**Rattus norvegicus St14 Suppressor of tumorigenicity 14 protein homolog**

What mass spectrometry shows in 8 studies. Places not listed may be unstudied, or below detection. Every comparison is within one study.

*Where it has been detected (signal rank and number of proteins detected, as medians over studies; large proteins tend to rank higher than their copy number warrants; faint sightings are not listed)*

- intestinal fluid  #200 of 480 (1 study)
- INS-1 cells  #2600 of 5000 (1 study)
- submandibular gland  #2500 of 4700 (1 study)
- INS-1E cells  #3900 of 10000 (1 study)
- R28 cells  #2500 of 4200 (1 study)
- prostate  #2600 of 3900 (1 study)

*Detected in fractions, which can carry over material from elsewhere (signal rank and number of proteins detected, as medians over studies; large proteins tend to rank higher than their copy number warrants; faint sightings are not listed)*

- INS-1E cells, nucleus  #2500 of 9300 (1 study)

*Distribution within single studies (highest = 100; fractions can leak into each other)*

- fractions of INS-1E cells: nucleus 100, membranes 56, whole 48, cytoplasm 7

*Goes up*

- hippocampus of 8.5-month-old male rats | NHE6 knockout vs wild type | 2x (n=7)

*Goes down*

- rat alveolar macrophage NR8383 cells | iE-DAP (24 h) vs untreated | 1.5x (n=4)

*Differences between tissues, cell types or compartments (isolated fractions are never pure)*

- Rattus norvegicus INS-1E cells | cytoplasm vs total lysate | 11x lower (n=3)
- Rattus norvegicus INS-1E cells | nucleus vs total lysate | 1.9x higher (n=3)